LOC101261521 – 60S acidic ribosomal protein P0 in Solanum lycopersicum

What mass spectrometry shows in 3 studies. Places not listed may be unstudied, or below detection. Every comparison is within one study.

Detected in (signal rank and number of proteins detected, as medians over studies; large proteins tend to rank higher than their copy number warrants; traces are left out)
- leaf: no. 280 of 2100 (1 study)
- stamen: no. 380 of 2100 (1 study)

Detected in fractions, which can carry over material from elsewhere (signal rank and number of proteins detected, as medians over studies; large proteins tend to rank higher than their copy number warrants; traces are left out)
- phloem exudate: no. 230 of 1900 (1 study)